Mycobacteroides abscessus Uncharacterized protein (MAB_0974)

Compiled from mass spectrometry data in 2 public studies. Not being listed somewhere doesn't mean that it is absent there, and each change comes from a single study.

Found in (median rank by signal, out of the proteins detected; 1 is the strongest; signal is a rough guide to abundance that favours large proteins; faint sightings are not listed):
- cultured cells; rank 630 of 2700 (1 study)

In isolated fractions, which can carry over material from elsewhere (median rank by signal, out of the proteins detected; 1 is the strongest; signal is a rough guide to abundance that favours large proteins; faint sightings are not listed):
- cultured cells, extracellular vesicles; rank 12 of 89 (1 study)
- 16HBE14o- cells, microvesicles (Homo sapiens with Mycobacteroides abscessus); rank 970 of 4500 (1 study)